Title: Macaca mulatta Copine-6 (CPNE6) [A0A1D5QDU4]

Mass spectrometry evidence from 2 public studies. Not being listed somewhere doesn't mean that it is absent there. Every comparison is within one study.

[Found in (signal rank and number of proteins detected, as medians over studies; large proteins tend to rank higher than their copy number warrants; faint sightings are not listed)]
• hippocampus [no. 320 of 5800 (1 study)]
• superior temporal gyrus [no. 500 of 6000 (1 study)]
• hypothalamus [no. 580 of 6100 (1 study)]
• frontal pole [no. 600 of 6000 (1 study)]
• supramarginal gyrus [no. 600 of 6200 (1 study)]
• entorhinal cortex [no. 600 of 1300 (1 study)]
• dorsolateral prefrontal cortex [no. 620 of 1100 (1 study)]
• heart [no. 1200 of 3300 (1 study)]
• primary visual cortex [no. 700 of 1200 (1 study)]
• carotid artery [no. 1600 of 4500 (1 study)]
• aortic arch [no. 1900 of 4800 (1 study)]
• femoral artery [no. 1700 of 3500 (1 study)]
• pituitary gland [no. 4500 of 7200 (1 study)]